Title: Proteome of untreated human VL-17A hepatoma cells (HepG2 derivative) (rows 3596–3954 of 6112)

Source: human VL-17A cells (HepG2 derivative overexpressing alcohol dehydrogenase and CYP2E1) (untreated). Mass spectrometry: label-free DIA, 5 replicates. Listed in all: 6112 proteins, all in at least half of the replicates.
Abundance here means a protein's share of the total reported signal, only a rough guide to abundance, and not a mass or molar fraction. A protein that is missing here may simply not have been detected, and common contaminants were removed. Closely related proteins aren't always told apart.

3596. GNAI2 (Guanine nucleotide-binding protein G(i) subunit alpha-2)	22 ppm
3597. AIDA (Axin interactor, dorsalization-associated protein)	22 ppm
3598. GNL3L (Guanine nucleotide-binding protein-like 3-like protein)	22 ppm
3599. SLC25A22 (Mitochondrial glutamate carrier 1)	22 ppm
3600. BCR (Breakpoint cluster region protein)	22 ppm
3601. ATAD3B (ATPase family AAA domain-containing protein 3B)	22 ppm
3602. CHAF1B (Chromatin assembly factor 1 subunit B)	22 ppm
3603. ETFDH (Electron transfer flavoprotein-ubiquinone oxidoreductase, mitochondrial)	22 ppm
3604. EIF4EBP1 (Eukaryotic translation initiation factor 4E-binding protein 1)	22 ppm
3605. BAD (Bcl2-associated agonist of cell death)	22 ppm
3606. SOX12 (Transcription factor SOX-12)	22 ppm
3607. CEBPB (CCAAT/enhancer-binding protein beta)	22 ppm
3608. TNRC6B (Trinucleotide repeat-containing gene 6B protein)	22 ppm
3609. PRAG1 (Inactive tyrosine-protein kinase PRAG1)	22 ppm
3610. ARFGEF2 (Brefeldin A-inhibited guanine nucleotide-exchange protein 2)	22 ppm
3611. MRPS30 (Large ribosomal subunit protein mL65)	22 ppm
3612. ACADS (Short-chain specific acyl-CoA dehydrogenase, mitochondrial)	22 ppm
3613. EEF1E1 (Eukaryotic translation elongation factor 1 epsilon-1)	22 ppm
3614. KNSTRN (Small kinetochore-associated protein)	22 ppm
3615. GEMIN7 (Gem-associated protein 7)	22 ppm
3616. MSTO1 (Protein misato homolog 1)	22 ppm
3617. BRD8 (Bromodomain-containing protein 8)	22 ppm
3618. CEP85 (Centrosomal protein of 85 kDa)	22 ppm
3619. ASMTL (Probable bifunctional dTTP/UTP pyrophosphatase/methyltransferase protein)	22 ppm
3620. ATXN10 (Ataxin-10)	22 ppm
3621. KPNA4 (Importin subunit alpha-3)	22 ppm
3622. C1orf226 (Uncharacterized protein C1orf226)	22 ppm
3623. PKP4 (Plakophilin-4)	22 ppm
3624. FARP1 (FERM, ARHGEF and pleckstrin domain-containing protein 1)	22 ppm
3625. MTA1 (Metastasis-associated protein MTA1)	22 ppm
3626. CAMK2G (Calcium/calmodulin-dependent protein kinase type II subunit gamma)	22 ppm
3627. MAPKAPK3 (MAP kinase-activated protein kinase 3)	22 ppm
3628. TAPT1 (Transmembrane anterior posterior transformation protein 1 homolog)	22 ppm
3629. SMG5 (Nonsense-mediated mRNA decay factor SMG5)	22 ppm
3630. METTL1 (tRNA (guanine-N(7)-)-methyltransferase)	22 ppm
3631. NUP37 (Nucleoporin Nup37)	22 ppm
3632. NCOR2 (Nuclear receptor corepressor 2)	22 ppm
3633. FLYWCH2 (FLYWCH family member 2)	22 ppm
3634. MTA3 (Metastasis-associated protein MTA3)	22 ppm
3635. TIMP1 (Metalloproteinase inhibitor 1)	22 ppm
3636. TMCC1 (Transmembrane and coiled-coil domains protein 1)	22 ppm
3637. FEZ2 (Fasciculation and elongation protein zeta-2)	22 ppm
3638. SP9 (Transcription factor Sp9)	22 ppm
3639. RBBP9 (Serine hydrolase RBBP9)	22 ppm
3640. UQCR10 (Cytochrome b-c1 complex subunit 9)	22 ppm
3641. KIF21A (Kinesin-like protein KIF21A)	22 ppm
3642. SOS1 (Son of sevenless homolog 1)	22 ppm
3643. SEC63 (Translocation protein SEC63 homolog)	22 ppm
3644. C1orf198 (Uncharacterized protein C1orf198)	22 ppm
3645. CDK5RAP1 (Mitochondrial tRNA methylthiotransferase CDK5RAP1)	22 ppm
3646. WDR48 (WD repeat-containing protein 48)	22 ppm
3647. XIAP (E3 ubiquitin-protein ligase XIAP)	22 ppm
3648. DPP9 (Dipeptidyl peptidase 9)	22 ppm
3649. MICALL1 (MICAL-like protein 1)	22 ppm
3650. PHYH (Phytanoyl-CoA dioxygenase, peroxisomal)	22 ppm
3651. ABITRAM (Protein Abitram)	21 ppm
3652. GGH (Gamma-glutamyl hydrolase)	21 ppm
3653. OSGEP (tRNA N6-adenosine threonylcarbamoyltransferase)	21 ppm
3654. LYSMD1 (LysM and putative peptidoglycan-binding domain-containing protein 1)	21 ppm
3655. SPRY4 (Protein sprouty homolog 4)	21 ppm
3656. LACTB (Serine beta-lactamase-like protein LACTB, mitochondrial)	21 ppm
3657. KATNAL1 (Katanin p60 ATPase-containing subunit A-like 1)	21 ppm
3658. ITGA1 (Integrin alpha-1)	21 ppm
3659. HSCB (Iron-sulfur cluster co-chaperone protein HscB)	21 ppm
3660. FADS2 (Acyl-CoA 6-desaturase)	21 ppm
3661. SPRYD7 (SPRY domain-containing protein 7)	21 ppm
3662. POLR3B (DNA-directed RNA polymerase III subunit RPC2)	21 ppm
3663. NHSL1 (NHS-like protein 1)	21 ppm
3664. CHAF1A (Chromatin assembly factor 1 subunit A)	21 ppm
3665. CLMN (Calmin)	21 ppm
3666. ABHD12 (Lysophosphatidylserine lipase ABHD12)	21 ppm
3667. SHB (SH2 domain-containing adapter protein B)	21 ppm
3668. MOV10 (Helicase MOV-10)	21 ppm
3669. SAP30BP (SAP30-binding protein)	21 ppm
3670. SOX9 (Transcription factor SOX-9)	21 ppm
3671. GOSR2 (Golgi SNAP receptor complex member 2)	21 ppm
3672. CORO7 (Coronin-7)	21 ppm
3673. MOCS2 (Molybdopterin synthase sulfur carrier subunit)	21 ppm
3674. SLU7 (Pre-mRNA-splicing factor SLU7)	21 ppm
3675. CLASP2 (CLIP-associating protein 2)	21 ppm
3676. ZFP91 (E3 ubiquitin-protein ligase ZFP91)	21 ppm
3677. CNPY3 (Protein canopy homolog 3)	21 ppm
3678. AURKAIP1 (Small ribosomal subunit protein mS38)	21 ppm
3679. SLC7A5 (Large neutral amino acids transporter small subunit 1)	21 ppm
3680. PRPSAP2 (Phosphoribosyl pyrophosphate synthase-associated protein 2)	21 ppm
3681. NEK9 (Serine/threonine-protein kinase Nek9)	21 ppm
3682. ARL6IP5 (PRA1 family protein 3)	21 ppm
3683. MTM1 (Myotubularin)	21 ppm
3684. SERPINF1 (Pigment epithelium-derived factor)	21 ppm
3685. CDC42EP2 (Cdc42 effector protein 2)	21 ppm
3686. PYM1 (Partner of Y14 and mago)	21 ppm
3687. HPCAL1/HPCA (Hippocalcin-like protein 1)	21 ppm
3688. C1orf43 (Protein C1orf43)	21 ppm
3689. TBC1D22A (TBC1 domain family member 22A)	21 ppm
3690. TMEM223 (Transmembrane protein 223)	21 ppm
3691. TARBP2 (RISC-loading complex subunit TARBP2)	21 ppm
3692. SPG7 (Mitochondrial inner membrane m-AAA protease component paraplegin)	21 ppm
3693. PSME4 (Proteasome activator complex subunit 4)	21 ppm
3694. TRIM15 (E3 ubiquitin-protein ligase TRIM15)	21 ppm
3695. TLN2 (Talin-2)	21 ppm
3696. CPSF4 (Cleavage and polyadenylation specificity factor subunit 4)	21 ppm
3697. CCDC43 (Coiled-coil domain-containing protein 43)	21 ppm
3698. MEMO1 (Protein MEMO1)	21 ppm
3699. SMG7 (Nonsense-mediated mRNA decay factor SMG7)	21 ppm
3700. TAF6 (Transcription initiation factor TFIID subunit 6)	21 ppm
3701. HEXA (Beta-hexosaminidase subunit alpha)	21 ppm
3702. NDC80 (Kinetochore protein NDC80 homolog)	21 ppm
3703. ARHGEF10L (Rho guanine nucleotide exchange factor 10-like protein)	21 ppm
3704. NLRX1 (NLR family member X1)	21 ppm
3705. MTG1 (Mitochondrial ribosome-associated GTPase 1)	21 ppm
3706. MRPL30 (Large ribosomal subunit protein uL30m)	21 ppm
3707. IQSEC1 (IQ motif and SEC7 domain-containing protein 1)	21 ppm
3708. SYF2 (Pre-mRNA-splicing factor SYF2)	21 ppm
3709. HMG20A (High mobility group protein 20A)	21 ppm
3710. POP7 (Ribonuclease P protein subunit p20)	21 ppm
3711. PIP4K2C (Phosphatidylinositol 5-phosphate 4-kinase type-2 gamma)	21 ppm
3712. CPPED1 (Serine/threonine-protein phosphatase CPPED1)	21 ppm
3713. PPP2R5E (Serine/threonine-protein phosphatase 2A 56 kDa regulatory subunit epsilon isoform)	21 ppm
3714. SMYD5 (Protein-lysine N-trimethyltransferase SMYD5)	21 ppm
3715. SEH1L (Nucleoporin SEH1)	21 ppm
3716. LAMTOR2 (Ragulator complex protein LAMTOR2)	21 ppm
3717. SYMPK (Symplekin)	21 ppm
3718. PTGFRN (Prostaglandin F2 receptor negative regulator)	21 ppm
3719. EXD2 (Exonuclease 3'-5' domain-containing protein 2)	21 ppm
3720. SPOUT1 (28S rRNA (uridine-N(3))-methyltransferase)	21 ppm
3721. MTHFSD (Methenyltetrahydrofolate synthase domain-containing protein)	21 ppm
3722. MXD3 (Max dimerization protein 3)	21 ppm
3723. INO80 (Chromatin-remodeling ATPase INO80)	21 ppm
3724. ZFAND1 (AN1-type zinc finger protein 1)	21 ppm
3725. IRS1 (Insulin receptor substrate 1)	21 ppm
3726. AHDC1 (Transcription factor Gibbin)	21 ppm
3727. LLGL2 (LLGL scribble cell polarity complex component 2)	21 ppm
3728. GATB (Glutamyl-tRNA(Gln) amidotransferase subunit B, mitochondrial)	21 ppm
3729. HOMER3 (Homer protein homolog 3)	21 ppm
3730. RAB5B (Ras-related protein Rab-5B)	20 ppm
3731. MED29 (Mediator of RNA polymerase II transcription subunit 29)	20 ppm
3732. RBFA (Putative ribosome-binding factor A, mitochondrial)	20 ppm
3733. THUMPD3 (tRNA (guanine(6)-N(2))-methyltransferase THUMP3)	20 ppm
3734. RICTOR (Rapamycin-insensitive companion of mTOR)	20 ppm
3735. ATL2 (Atlastin-2)	20 ppm
3736. NIF3L1 (NIF3-like protein 1)	20 ppm
3737. BLMH (Bleomycin hydrolase)	20 ppm
3738. DMD (Dystrophin)	20 ppm
3739. XBP1 (X-box-binding protein 1)	20 ppm
3740. APOO (MICOS complex subunit MIC26)	20 ppm
3741. STK3 (Serine/threonine-protein kinase 3)	20 ppm
3742. CORO2A (Coronin-2A)	20 ppm
3743. USP16 (Ubiquitin carboxyl-terminal hydrolase 16)	20 ppm
3744. MAN2A1 (Alpha-mannosidase 2)	20 ppm
3745. SMARCD1 (SWI/SNF-related matrix-associated actin-dependent regulator of chromatin subfamily D member 1)	20 ppm
3746. PPFIBP2 (Liprin-beta-2)	20 ppm
3747. F10 (Coagulation factor X)	20 ppm
3748. SSH3 (Protein phosphatase Slingshot homolog 3)	20 ppm
3749. FXN (Frataxin, mitochondrial)	20 ppm
3750. MEAK7 (MTOR-associated protein MEAK7)	20 ppm
3751. BPTF (Nucleosome-remodeling factor subunit BPTF)	20 ppm
3752. CASK (Peripheral plasma membrane protein CASK)	20 ppm
3753. RAB11FIP1 (Rab11 family-interacting protein 1)	20 ppm
3754. OPTN (Optineurin)	20 ppm
3755. FGFR4 (Fibroblast growth factor receptor 4)	20 ppm
3756. MIB1 (E3 ubiquitin-protein ligase MIB1)	20 ppm
3757. ATRN (Attractin)	20 ppm
3758. MAP2K2 (Dual specificity mitogen-activated protein kinase kinase 2)	20 ppm
3759. NEU4 (Sialidase-4)	20 ppm
3760. FAM135A (Protein FAM135A)	20 ppm
3761. TBC1D2 (TBC1 domain family member 2A)	20 ppm
3762. ZNF768 (Zinc finger protein 768)	20 ppm
3763. CNNM2 (Metal transporter CNNM2)	20 ppm
3764. ITPRID2 (Protein ITPRID2)	20 ppm
3765. OGT (UDP-N-acetylglucosamine--peptide N-acetylglucosaminyltransferase 110 kDa subunit)	20 ppm
3766. PPP1CB (Serine/threonine-protein phosphatase PP1-beta catalytic subunit)	20 ppm
3767. CAPN7 (Calpain-7)	20 ppm
3768. MEAF6 (Chromatin modification-related protein MEAF6)	20 ppm
3769. KPNA6 (Importin subunit alpha-7)	20 ppm
3770. TEX10 (Testis-expressed protein 10)	20 ppm
3771. NTHL1 (Endonuclease III-like protein 1)	20 ppm
3772. CWF19L2 (CWF19-like protein 2)	20 ppm
3773. ZNF668 (Zinc finger protein 668)	20 ppm
3774. MORF4L1 (Mortality factor 4-like protein 1)	20 ppm
3775. POLR2M (DNA-directed RNA polymerase II subunit GRINL1A)	20 ppm
3776. SFSWAP (Splicing factor, suppressor of white-apricot homolog)	20 ppm
3777. SLC27A2 (Long-chain fatty acid transport protein 2)	20 ppm
3778. TAF1 (Transcription initiation factor TFIID subunit 1)	20 ppm
3779. OSBPL3 (Oxysterol-binding protein-related protein 3)	20 ppm
3780. COLGALT2 (Procollagen galactosyltransferase 2)	20 ppm
3781. PNKD (Probable thioesterase PNKD)	20 ppm
3782. YIPF4 (Protein YIPF4)	20 ppm
3783. PLRG1 (Pleiotropic regulator 1)	20 ppm
3784. GCFC2 (Intron Large complex component GCFC2)	20 ppm
3785. BPHL (Serine hydrolase BPHL)	20 ppm
3786. ZNF24 (Zinc finger protein 24)	20 ppm
3787. PTBP3 (Polypyrimidine tract-binding protein 3)	20 ppm
3788. ZC3H7A (Zinc finger CCCH domain-containing protein 7A)	20 ppm
3789. MCM3AP (Germinal-center associated nuclear protein)	20 ppm
3790. SGTB (Small glutamine-rich tetratricopeptide repeat-containing protein beta)	20 ppm
3791. MAP3K2 (Mitogen-activated protein kinase kinase kinase 2)	20 ppm
3792. DDX31 (ATP-dependent DNA helicase DDX31)	20 ppm
3793. EPOP (Elongin BC and Polycomb repressive complex 2-associated protein)	20 ppm
3794. JUN (Transcription factor Jun)	20 ppm
3795. ZC3H7B (Zinc finger CCCH domain-containing protein 7B)	20 ppm
3796. DNAJC15 (DnaJ homolog subfamily C member 15)	20 ppm
3797. PPP1R12C (Protein phosphatase 1 regulatory subunit 12C)	20 ppm
3798. TMEM205 (Transmembrane protein 205)	20 ppm
3799. CISD2 (CDGSH iron-sulfur domain-containing protein 2)	20 ppm
3800. NFRKB (Nuclear factor related to kappa-B-binding protein)	20 ppm
3801. SVIL (Supervillin)	20 ppm
3802. HARS2 (Histidine--tRNA ligase, mitochondrial)	20 ppm
3803. NDRG2 (Protein NDRG2)	19 ppm
3804. TUBGCP3 (Gamma-tubulin complex component 3)	19 ppm
3805. ARHGAP21 (Rho GTPase-activating protein 21)	19 ppm
3806. PMS1 (PMS1 protein homolog 1)	19 ppm
3807. CPNE2 (Copine-2)	19 ppm
3808. MTFR1L (Mitochondrial fission regulator 1-like)	19 ppm
3809. SELENOF (Selenoprotein F)	19 ppm
3810. NSUN6 (tRNA (cytosine(72)-C(5))-methyltransferase NSUN6)	19 ppm
3811. CRELD1 (Protein disulfide isomerase CRELD1)	19 ppm
3812. RNASEH2A (Ribonuclease H2 subunit A)	19 ppm
3813. GTPBP8 (GTP-binding protein 8)	19 ppm
3814. DENND4A (C-myc promoter-binding protein)	19 ppm
3815. GFER (FAD-linked sulfhydryl oxidase ALR)	19 ppm
3816. PLXND1 (Plexin-D1)	19 ppm
3817. RUSC1 (AP-4 complex accessory subunit RUSC1)	19 ppm
3818. RETSAT (All-trans-retinol 13,14-reductase)	19 ppm
3819. PBX2 (Pre-B-cell leukemia transcription factor 2)	19 ppm
3820. SH3BP2 (SH3 domain-binding protein 2)	19 ppm
3821. CDC34 (Ubiquitin-conjugating enzyme E2 R1)	19 ppm
3822. IFFO1/IFFO2 (Non-homologous end joining factor IFFO1)	19 ppm
3823. PPOX (Protoporphyrinogen oxidase)	19 ppm
3824. NR3C1 (Glucocorticoid receptor)	19 ppm
3825. TRIOBP (TRIO and F-actin-binding protein)	19 ppm
3826. REL (Proto-oncogene c-Rel)	19 ppm
3827. SNX9 (Sorting nexin-9)	19 ppm
3828. CBX1 (Chromobox protein homolog 1)	19 ppm
3829. GCHFR (GTP cyclohydrolase 1 feedback regulatory protein)	19 ppm
3830. CDKN2A (Cyclin-dependent kinase inhibitor 2A)	19 ppm
3831. UBA3 (NEDD8-activating enzyme E1 catalytic subunit)	19 ppm
3832. RBMS1 (RNA-binding motif, single-stranded-interacting protein 1)	19 ppm
3833. MTARC1 (Mitochondrial amidoxime-reducing component 1)	19 ppm
3834. PLPP6 (Polyisoprenoid diphosphate/phosphate phosphohydrolase PLPP6)	19 ppm
3835. ATP6AP1 (V-type proton ATPase subunit S1)	19 ppm
3836. FAM117B (Protein FAM117B)	19 ppm
3837. NHSL3 (NHS-like protein 3)	19 ppm
3838. MGST2 (Microsomal glutathione S-transferase 2)	19 ppm
3839. USP6NL (USP6 N-terminal-like protein)	19 ppm
3840. ITPR2 (Inositol 1,4,5-trisphosphate-gated calcium channel ITPR2)	19 ppm
3841. CENPC (Centromere protein C)	19 ppm
3842. GLT8D1 (Glycosyltransferase 8 domain-containing protein 1)	19 ppm
3843. ACSF3 (Malonate--CoA ligase ACSF3, mitochondrial)	19 ppm
3844. ABHD16A (Phosphatidylserine lipase ABHD16A)	19 ppm
3845. DCAF11 (DDB1- and CUL4-associated factor 11)	19 ppm
3846. CISD3 (CDGSH iron-sulfur domain-containing protein 3, mitochondrial)	19 ppm
3847. BPNT2 (Golgi-resident adenosine 3',5'-bisphosphate 3'-phosphatase)	19 ppm
3848. RAB42 (Ras-related protein Rab-42)	19 ppm
3849. ATG3 (Ubiquitin-like-conjugating enzyme ATG3)	19 ppm
3850. KDM4A (Lysine-specific demethylase 4A)	19 ppm
3851. PHF23 (PHD finger protein 23)	19 ppm
3852. CFB (Complement factor B)	19 ppm
3853. LMCD1 (LIM and cysteine-rich domains protein 1)	19 ppm
3854. SPEN (Msx2-interacting protein)	19 ppm
3855. ACBD5 (Acyl-CoA-binding domain-containing protein 5)	19 ppm
3856. KANK2 (KN motif and ankyrin repeat domain-containing protein 2)	19 ppm
3857. NOL9 (Polynucleotide 5'-hydroxyl-kinase NOL9)	19 ppm
3858. CDCA8 (Borealin)	19 ppm
3859. IRF2 (Interferon regulatory factor 2)	19 ppm
3860. SRPK2 (SRSF protein kinase 2)	19 ppm
3861. DCAF8 (DDB1- and CUL4-associated factor 8)	19 ppm
3862. PANK4 (4'-phosphopantetheine phosphatase)	19 ppm
3863. CUL5 (Cullin-5)	19 ppm
3864. VPS45 (Vacuolar protein sorting-associated protein 45)	19 ppm
3865. SERF2 (Small EDRK-rich factor 2)	19 ppm
3866. ISCA1 (Iron-sulfur cluster assembly 1 homolog, mitochondrial)	19 ppm
3867. OARD1 (ADP-ribose glycohydrolase OARD1)	19 ppm
3868. SUN2 (SUN domain-containing protein 2)	19 ppm
3869. RILP (Rab-interacting lysosomal protein)	19 ppm
3870. MPRIP (Myosin phosphatase Rho-interacting protein)	19 ppm
3871. RABL3 (Rab-like protein 3)	19 ppm
3872. MYO10 (Unconventional myosin-X)	19 ppm
3873. MMTAG2 (Multiple myeloma tumor-associated protein 2)	19 ppm
3874. CRYM (Ketimine reductase mu-crystallin)	19 ppm
3875. HAUS1 (HAUS augmin-like complex subunit 1)	19 ppm
3876. EPS8 (Epidermal growth factor receptor kinase substrate 8)	19 ppm
3877. SMAD1 (Mothers against decapentaplegic homolog 1)	19 ppm
3878. TGFBR2 (TGF-beta receptor type-2)	19 ppm
3879. CHAMP1 (Chromosome alignment-maintaining phosphoprotein 1)	19 ppm
3880. TRAPPC12 (Trafficking protein particle complex subunit 12)	19 ppm
3881. DCTD (Deoxycytidylate deaminase)	19 ppm
3882. MRPL44 (Large ribosomal subunit protein mL44)	19 ppm
3883. PELP1 (Proline-, glutamic acid- and leucine-rich protein 1)	19 ppm
3884. SHANK2 (SH3 and multiple ankyrin repeat domains protein 2)	19 ppm
3885. SBF1 (Myotubularin-related protein 5)	19 ppm
3886. NLE1 (Notchless protein homolog 1)	19 ppm
3887. USP15 (Ubiquitin carboxyl-terminal hydrolase 15)	19 ppm
3888. NKD1 (Protein naked cuticle homolog 1)	18 ppm
3889. PYGO2 (Pygopus homolog 2)	18 ppm
3890. PAXBP1 (PAX3- and PAX7-binding protein 1)	18 ppm
3891. FNDC3A (Fibronectin type-III domain-containing protein 3A)	18 ppm
3892. MAP1S (Microtubule-associated protein 1S)	18 ppm
3893. BROX (BRO1 domain-containing protein BROX)	18 ppm
3894. GAS2 (Growth arrest-specific protein 2)	18 ppm
3895. DYRK1A (Dual specificity tyrosine-phosphorylation-regulated kinase 1A)	18 ppm
3896. RAB2A (Ras-related protein Rab-2A)	18 ppm
3897. AKAP13 (A-kinase anchor protein 13)	18 ppm
3898. IMPDH1 (Inosine-5'-monophosphate dehydrogenase 1)	18 ppm
3899. SEZ6L2 (Seizure 6-like protein 2)	18 ppm
3900. CPS1 (Carbamoyl-phosphate synthase [ammonia], mitochondrial)	18 ppm
3901. SRGAP2 (SLIT-ROBO Rho GTPase-activating protein 2)	18 ppm
3902. TRRAP (Transformation/transcription domain-associated protein)	18 ppm
3903. TMX3 (Protein disulfide-isomerase TMX3)	18 ppm
3904. TSC22D4 (TSC22 domain family protein 4)	18 ppm
3905. SIPA1L1 (Signal-induced proliferation-associated 1-like protein 1)	18 ppm
3906. TBC1D2B (TBC1 domain family member 2B)	18 ppm
3907. CLCN7 (H(+)/Cl(-) exchange transporter 7)	18 ppm
3908. HMGN5 (High mobility group nucleosome-binding domain-containing protein 5)	18 ppm
3909. CREBBP (CREB-binding protein)	18 ppm
3910. IGSF8 (Immunoglobulin superfamily member 8)	18 ppm
3911. ARL6IP1 (ADP-ribosylation factor-like protein 6-interacting protein 1)	18 ppm
3912. ELF1 (ETS-related transcription factor Elf-1)	18 ppm
3913. HAUS8 (HAUS augmin-like complex subunit 8)	18 ppm
3914. EGFR (Epidermal growth factor receptor)	18 ppm
3915. DGCR8 (Microprocessor complex subunit DGCR8)	18 ppm
3916. STAG2 (Cohesin subunit SA-2)	18 ppm
3917. FAM234B (Protein FAM234B)	18 ppm
3918. NT5C2 (Cytosolic purine 5'-nucleotidase)	18 ppm
3919. SMC6 (Structural maintenance of chromosomes protein 6)	18 ppm
3920. ZNHIT6 (Box C/D snoRNA protein 1)	18 ppm
3921. SC5D (Lathosterol oxidase)	18 ppm
3922. HEXIM2 (Protein HEXIM2)	18 ppm
3923. SP100 (Nuclear autoantigen Sp-100)	18 ppm
3924. ANKS1A (Ankyrin repeat and SAM domain-containing protein 1A)	18 ppm
3925. ZFYVE16 (Zinc finger FYVE domain-containing protein 16)	18 ppm
3926. PUM2 (Pumilio homolog 2)	18 ppm
3927. RANGRF (Ran guanine nucleotide release factor)	18 ppm
3928. POGZ (Pogo transposable element with ZNF domain)	18 ppm
3929. GTPBP10 (GTP-binding protein 10)	18 ppm
3930. XPNPEP2 (Xaa-Pro aminopeptidase 2)	18 ppm
3931. PLEKHA1 (Pleckstrin homology domain-containing family A member 1)	18 ppm
3932. MED11 (Mediator of RNA polymerase II transcription subunit 11)	18 ppm
3933. MBIP (MAP3K12-binding inhibitory protein 1)	18 ppm
3934. ATN1 (Atrophin-1)	18 ppm
3935. LRRC57 (Leucine-rich repeat-containing protein 57)	18 ppm
3936. TBC1D15 (TBC1 domain family member 15)	18 ppm
3937. TNKS1BP1 (182 kDa tankyrase-1-binding protein)	18 ppm
3938. LACTB2 (Endoribonuclease LACTB2)	18 ppm
3939. WDR13 (WD repeat-containing protein 13)	18 ppm
3940. TDRKH (Tudor and KH domain-containing protein)	18 ppm
3941. PARP14 (Protein mono-ADP-ribosyltransferase PARP14)	18 ppm
3942. RABEP1 (Rab GTPase-binding effector protein 1)	18 ppm
3943. OBSL1 (Obscurin-like protein 1)	18 ppm
3944. DCTN6 (Dynactin subunit 6)	18 ppm
3945. MVB12B (Multivesicular body subunit 12B)	18 ppm
3946. CHTF18 (Chromosome transmission fidelity protein 18 homolog)	18 ppm
3947. MATN3 (Matrilin-3)	18 ppm
3948. PAAF1 (Proteasomal ATPase-associated factor 1)	18 ppm
3949. RANBP10 (Ran-binding protein 10)	18 ppm
3950. MED1 (Mediator of RNA polymerase II transcription subunit 1)	18 ppm
3951. EXOC6B (Exocyst complex component 6B)	18 ppm
3952. NDE1 (Nuclear distribution protein nudE homolog 1)	18 ppm
3953. ELL (RNA polymerase II elongation factor ELL)	18 ppm
3954. TRIM24 (Transcription intermediary factor 1-alpha)	18 ppm